# Triticum aestivum LOC123132233, 26S proteasome non-ATPase regulatory subunit 2 homolog

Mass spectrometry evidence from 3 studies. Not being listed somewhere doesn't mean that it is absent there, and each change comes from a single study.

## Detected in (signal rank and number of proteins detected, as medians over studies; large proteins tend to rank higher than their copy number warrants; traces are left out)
  leaf | no. 350 of 4100 (1 study)
  wheat flour | no. 250 of 1900 (1 study)
  sourdough (microbial community with Triticum aestivum) | no. 800 of 2500 (1 study)
  root | no. 1900 of 6100 (1 study)